SOX6 (Transcription factor SOX-6) in Homo sapiens

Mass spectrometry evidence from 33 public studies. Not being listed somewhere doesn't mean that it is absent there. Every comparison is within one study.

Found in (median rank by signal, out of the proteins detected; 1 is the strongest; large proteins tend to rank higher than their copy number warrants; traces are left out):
- MEL202 R625G-DEG cells: rank 1800 of 7900 (1 study)
- Merkel cell carcinoma xenograft tumor (Homo sapiens with Mus musculus): rank 3300 of 11000 (1 study)
- Ewing sarcoma xenograft tumors (Homo sapiens with Mus musculus): rank 2900 of 5600 (1 study)
- OMM2.3 cells: rank 2300 of 3300 (1 study)
- K029A cells: rank 3300 of 6600 (1 study)
- iPSC-derived retinal pigment epithelium: rank 3600 of 7600 (1 study)
- WM239A cells: rank 3600 of 7200 (1 study)
- melanoma cells: rank 3700 of 7400 (1 study)
- Ewing sarcoma cells: rank 3800 of 7300 (1 study)
- SK-MEL-2 cells: rank 3600 of 6600 (1 study)
- choroid plexus organoids: rank 3800 of 6300 (1 study)
- LGG275 astrocytoma cells: rank 3600 of 5300 (1 study)
- retinal pigment epithelium: rank 4300 of 7100 (1 study)
- HEK293T cells: rank 4300 of 6300 (1 study)
- D283 Med cells: rank 5400 of 9600 (1 study)
- SK-MEL-28 cells: rank 6100 of 11000 (1 study)

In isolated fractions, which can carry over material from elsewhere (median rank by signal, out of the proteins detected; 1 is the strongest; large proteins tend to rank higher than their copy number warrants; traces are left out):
- PANC-1 cells, extracellular vesicles: rank 320 of 2500 (1 study)

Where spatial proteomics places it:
- nucleus: NCI-H1568 cells, NCI-H727 cells

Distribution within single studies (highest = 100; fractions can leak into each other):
- bone cancer cell lines 100, skin cancer cell lines 72, liver cancer cell lines 31, autonomic ganglia cancer cell lines 26, down to prostate cancer cell lines 8
- HCC1569 cells 100, HCC1187 cells 27, BT-549 cells 24, MCF7 cells 24, down to HCC70 cells 9
- HCC2157 cells 100, HCC1599 cells 21, BT-549 cells 13, MDA-MB-468 cells 11, down to MDA-MB-453 cells 11

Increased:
- polychromatophilic stage vs late basophilic stage [FACS-sorted erythroid cells from in vitro differentiation of human CD34+ hematopoietic stem and progenitor cells]: 3.6x (n=4)
- orthochromatic stage vs polychromatophilic stage [FACS-sorted erythroid cells from in vitro differentiation of human CD34+ hematopoietic stem and progenitor cells]: 1.8x (n=4)
- C6L-deleted vs wild-type vaccinia virus infection (12 h) [human HFFF-TERT fibroblasts]: 1.6x (n=3)
- MG132 (from 2 h after infection) vs no MG132, in vaccinia virus infection at 12 h [human HFFF-TERT fibroblasts]: 2.2x (n=3)
- day 2 vs day 0 of neuronal differentiation [H9 human embryonic stem cells differentiating into induced neurons by NGN2 induction]: 2.4x (n=2)
- day 4 vs day 0 of neuronal differentiation [H9 human embryonic stem cells differentiating into induced neurons by NGN2 induction]: 5.3x (n=2)
- day 6 vs day 0 of neuronal differentiation [H9 human embryonic stem cells differentiating into induced neurons by NGN2 induction]: 5.6x (n=2)
- day 8 vs day 0 of neuronal differentiation [H9 human embryonic stem cells differentiating into induced neurons by NGN2 induction]: 6.7x (n=2); this study has 2 more such comparisons
- pitavastatin (24 h) vs DMSO, in BRAF-inhibitor resistant cells [human K029A melanoma cells]: 1.5x (n=3)
- day 3 vs day 0 of neuronal induction, 2D culture [human ReNcell neural stem cells differentiated into neurons]: 2x (n=2)
- day 8 vs day 0 of neuronal induction, 2D culture [human ReNcell neural stem cells differentiated into neurons]: 1.7x (n=2)
- day 18 vs day 0 of neuronal induction, 2D culture [human ReNcell neural stem cells differentiated into neurons]: 1.4x (n=2)
- day 3 vs day 0 of neuronal induction, 3D culture [human ReNcell neural stem cells differentiated into neurons]: 1.5x (n=2)

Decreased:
- SARS-CoV-2 infection (24 h) vs mock [human Calu-3 cells]: 1.5x (n=3)
- MG132 vs DMSO in complete medium [human HEK293T cells]: 1.5x (n=4)
- diclofenac vs DMSO vehicle [human HepG2 hepatoma cells]: 1.6x (n=3)
- vaccinia virus 8 h vs 18 h mock [human HFFF-TERT fibroblasts]: 1.5x (n=3)
- vaccinia virus 12 h vs 18 h mock [human HFFF-TERT fibroblasts]: 1.9x (n=3)
- vaccinia virus 18 h vs 18 h mock [human HFFF-TERT fibroblasts]: 2x (n=3)
- chronic BRAF-inhibitor resistant vs parental, both DMSO-treated [human K029A melanoma cells]: 3.1x (n=3)
- pitavastatin plus GGPP vs pitavastatin alone, in BRAF-inhibitor resistant cells [human K029A melanoma cells]: 1.7x (n=3)
- large cell carcinoma vs adenocarcinoma [early-stage non-small cell lung cancer tumours]: 1.4x (n=22)
- JNJ-64619178 plus indisulam (96 h) vs DMSO [human PSN1 pancreatic cancer cells]: 2.3x (n=8)
- 12 h after enzymatic dissociation vs undissociated monolayer [human induced pluripotent stem cell-derived retinal pigment epithelium monolayers]: 2.5x (n=3)
- 48 h after enzymatic dissociation vs undissociated monolayer [human induced pluripotent stem cell-derived retinal pigment epithelium monolayers]: 2.2x (n=3)
- differentiation for 10 days vs undifferentiated, wild type [human SH-SY5Y neuroblastoma cells]: quantified only in WT undifferentiated (n=3)

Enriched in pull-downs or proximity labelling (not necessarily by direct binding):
- MAFG miniTurbo pull-down (DMSO) vs NLS-miniTurbo control [streptavidin pull-downs of biotinylated proteins from human HEK293T cells expressing miniTurbo fusions]: quantified only in MAFG DMSO (n=2)

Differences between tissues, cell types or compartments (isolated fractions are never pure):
- CD44-negative GLAST-negative oligodendrocyte-like cells vs CD44-positive GLAST-positive astrocyte-like cells [sorted cells of the IDH1-mutant astrocytoma-derived line LGG275 after growth factor withdrawal]: 3.3x higher (n=3)

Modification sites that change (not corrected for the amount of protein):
- S442 phosphorylation (P35712): orthochromatic stage vs polychromatophilic stage [FACS-sorted erythroid cells from in vitro differentiation of human CD34+ hematopoietic stem and progenitor cells]: 2.7x higher (n=4)
- S466 phosphorylation (P35712): orthochromatic stage vs polychromatophilic stage [FACS-sorted erythroid cells from in vitro differentiation of human CD34+ hematopoietic stem and progenitor cells]: 3.7x higher (n=4)
- S466 phosphorylation (P35712): 4 days vs 0 min of differentiation [human pluripotent stem cells differentiating into cerebral organoids]: 3.5x higher (n=4)
- S466 phosphorylation (P35712): 8 days vs 0 min of differentiation [human pluripotent stem cells differentiating into cerebral organoids]: 9.3x higher (n=4)
- T410 phosphorylation (P35712): 4 days vs 0 min of differentiation [human pluripotent stem cells differentiating into cerebral organoids]: 5x higher (n=4)
- T410 phosphorylation (P35712): 8 days vs 0 min of differentiation [human pluripotent stem cells differentiating into cerebral organoids]: 14x higher (n=4)
- T453 phosphorylation (P35712): 4 days vs 0 min of differentiation [human pluripotent stem cells differentiating into cerebral organoids]: 5.3x higher (n=4)
- T453 phosphorylation (P35712): 8 days vs 0 min of differentiation [human pluripotent stem cells differentiating into cerebral organoids]: 12x higher (n=4)